== Mus musculus Desmoglein-3 (Dsg3) [O35902] ==

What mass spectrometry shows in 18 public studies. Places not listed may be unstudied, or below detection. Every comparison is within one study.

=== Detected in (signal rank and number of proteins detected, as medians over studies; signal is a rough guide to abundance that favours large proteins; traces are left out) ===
saliva [rank 430 of 2700 (1 study)]
paw skin [rank 1000 of 6900 (2 studies, 1000 to 1100)]
skin [rank 1400 of 5400 (2 studies, 260 to 2500)]
cornea [rank 660 of 1100 (1 study)]
tear fluid [rank 730 of 1300 (2 studies, 640 to 830)]
back skin [rank 1700 of 3600 (1 study)]
forepaw [rank 2300 of 3500 (1 study)]
stomach [rank 3600 of 7700 (3 studies, 1600 to 4600)]
intestine [rank 4200 of 8000 (1 study)]
kidney tubules [rank 4100 of 6100 (2 studies, 3900 to 4300)]
lung [rank 5100 of 8500 (2 studies, 4700 to 5500)]

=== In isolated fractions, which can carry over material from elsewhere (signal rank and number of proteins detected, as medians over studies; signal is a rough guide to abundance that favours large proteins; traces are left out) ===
keratinocytes, culture medium [rank 49 of 330 (1 study)]
TKE2 cells, extracellular vesicles [rank 260 of 1200 (1 study)]

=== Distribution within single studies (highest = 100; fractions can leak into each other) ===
paw skin 100

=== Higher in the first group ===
imiquimod with vehicle gel vs vehicle gel only [back skin of adult mice]: 1.6-fold (n=6)

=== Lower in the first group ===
Foxn1 overexpression vs GFP control, both in hypoxia [cultured mouse keratinocytes co-cultured with dermal fibroblasts]: 1.6-fold
corneal abrasion (18 h) vs basal, in Pax6+/+ mice [tears of adult female mice]: 1.5-fold (n=5)